== Chlorocebus sabaeus RANBP6 – RAN binding protein 6 ==

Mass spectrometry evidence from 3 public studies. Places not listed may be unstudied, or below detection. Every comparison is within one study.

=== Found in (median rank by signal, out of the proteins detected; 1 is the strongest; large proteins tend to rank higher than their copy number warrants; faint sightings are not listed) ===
* COS-7 cells | #1900 of 7900 (1 study)
* Vero E6 cells (Chlorocebus sabaeus with Severe acute respiratory syndrome coronavirus 2) | #2500 of 6100 (1 study)
* Vero E6 cells | #2500 of 5100 (2 studies, 2300 to 2700)